beta-Cryptoxanthin

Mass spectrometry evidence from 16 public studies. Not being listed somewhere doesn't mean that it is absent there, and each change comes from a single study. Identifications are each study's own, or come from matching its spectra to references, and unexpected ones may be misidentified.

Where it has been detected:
* blood plasma (Homo sapiens) [10 studies]
* edible part (Capsicum annuum) [1 study]
* blood serum (Homo sapiens) [1 study]
* blood serum (Homo sapiens with Plasmodium falciparum) [1 study]
* feces (Homo sapiens) [1 study]
* feces (Mus musculus) [1 study]
* cecum (Mus musculus with Escherichia coli) [1 study]
* cecum (Mus musculus) [1 study]
* stomach contents (Mus musculus) [1 study]
* proximal small intestine contents (Mus musculus) [1 study]
* mid small intestine contents (Mus musculus) [1 study]
* distal small intestine contents (Mus musculus) [1 study]
* cecal contents (Mus musculus) [1 study]
* colon contents (Mus musculus) [1 study]
* edible part (Prunus persica) [1 study]
* edible part (Spinacia oleracea) [1 study]
* feces (microbial community with Homo sapiens) [1 study]

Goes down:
* obesity without neuropathy vs lean controls [blood plasma of obese adults vs blood plasma of lean adults without neuropathy]: 2.9x (n=43)
* obese with neuropathy vs lean controls [blood plasma of obese adults vs blood plasma of lean adults without neuropathy]: 3.4x (n=43)
* current smokers vs never smokers [blood plasma of adults aged 40-80 years from the SPIROMICS cohort]: 2x (n=57)
* former smokers vs never smokers [blood plasma of adults aged 40-80 years from the SPIROMICS cohort]: 1.6x (n=57)
* current smokers vs never smokers [blood plasma of older adults from the COPDGene cohort]: 2x (n=65)
* former smokers vs never smokers [blood plasma of older adults from the COPDGene cohort]: 1.8x (n=65)
* Plasmodium falciparum malaria vs before infection [serum of children]: 1.6x (n=99)